== Dnttip2 – Deoxynucleotidyltransferase, terminal, interacting protein 2 in Rattus norvegicus [D3ZHM7] ==

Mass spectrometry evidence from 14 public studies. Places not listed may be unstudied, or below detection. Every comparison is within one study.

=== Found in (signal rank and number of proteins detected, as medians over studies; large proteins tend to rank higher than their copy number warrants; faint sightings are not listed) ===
- heart primordium | #1200 of 7200 (1 study)
- R28 cells | #1100 of 4200 (1 study)
- cultured neuronal cells | #1500 of 6300 (1 study)
- primitive heart tube | #1600 of 7100 (1 study)
- INS-1 cells | #1900 of 5000 (1 study)
- glomerulus | #2600 of 6200 (1 study)
- neurointermediate lobe of pituitary | #3000 of 7000 (1 study)
- atrial cardiomyocytes | #3000 of 4400 (1 study)
- NR8383 cells | #3600 of 6000 (1 study)
- bone marrow mesenchymal stromal cells | #4000 of 7300 (1 study)
- kidney tubules | #3900 of 5900 (1 study)
- heart | #4600 of 6700 (1 study)

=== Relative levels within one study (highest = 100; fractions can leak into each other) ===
- fractions of INS-1E cells: nucleus 100, membranes 23, whole 16

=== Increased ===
- colonic epithelial cells isolated from male Wistar Munich rats; bile acid diet (1% w/w, 10 days) vs control diet: 1.4× (n=5)
- liver microsomal fraction of adult male Wistar rats; amphetamine (4 mg/kg daily, 10 days) vs saline control: 2.7× (n=3)

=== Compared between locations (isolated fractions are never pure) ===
- Rattus norvegicus INS-1E cells; nucleus vs total lysate: 5.8× higher (n=3)

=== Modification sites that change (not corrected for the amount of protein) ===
- S354 phosphorylation (D3ZHM7): differentiated rat L6 myotubes; hyperosmotic stress vs untreated: 2.3× lower (n=3)
- S358 phosphorylation (D3ZHM7): differentiated rat L6 myotubes; aripiprazole vs untreated: 2× higher (n=4)